Q53FE8, cDNA FLJ36526 fis, clone TRACH2003347, highly similar to NSFL1 cofactor p47, Homo sapiens

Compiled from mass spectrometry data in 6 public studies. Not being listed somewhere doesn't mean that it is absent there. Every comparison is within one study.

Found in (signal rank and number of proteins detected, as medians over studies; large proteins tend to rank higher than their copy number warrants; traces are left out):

  T2 cells; no. 570 of 4700 (1 study)
  breast; no. 1000 of 7300 (1 study)
  meningioma; no. 900 of 2100 (1 study)
  hTERT-BJ-5ta fibroblasts; no. 1300 of 2300 (1 study)
  neutrophils; no. 1500 of 2500 (1 study)
  meninges; no. 1600 of 2400 (1 study)

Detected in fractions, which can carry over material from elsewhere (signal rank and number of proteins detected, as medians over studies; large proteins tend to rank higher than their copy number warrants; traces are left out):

  neutrophils, cytosol; no. 380 of 1500 (1 study)